**Caenorhabditis elegans CELE_W06A7.2, Uncharacterized protein [Q23186]**

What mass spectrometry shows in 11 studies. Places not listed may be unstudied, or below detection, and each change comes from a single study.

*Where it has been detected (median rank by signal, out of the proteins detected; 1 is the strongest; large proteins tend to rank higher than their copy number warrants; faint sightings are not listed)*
* whole organism	#1700 of 5100 (3 studies, 1100 to 2200)
* whole body	#1900 of 5100 (3 studies, 1800 to 2600)
* young adult	#2700 of 5400 (1 study)
* whole animal	#2800 of 5500 (2 studies, 1600 to 4000)

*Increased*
* single whole adult Caenorhabditis elegans worms; adult day 10 vs adult day 1: 1.6-fold (n=10)
* whole adult Caenorhabditis elegans worms fed E. coli HT115; adult day 12 vs adult day 2, both control RNAi: 2-fold (n=5)

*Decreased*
* whole adult C. elegans worms; day 5 vs day 1 of adulthood, wild type: 3.9-fold (n=4)
* whole adult C. elegans worms; day 15 vs day 1 of adulthood, wild type: 3.2-fold (n=4)

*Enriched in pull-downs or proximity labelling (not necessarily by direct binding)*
* streptavidin pull-downs of biotinylated proteins from whole L4/young adult Caenorhabditis elegans MP3 strain; SUTU-7::TurboID pull-down vs SEC-61.B TurboID control: 2-fold (n=3)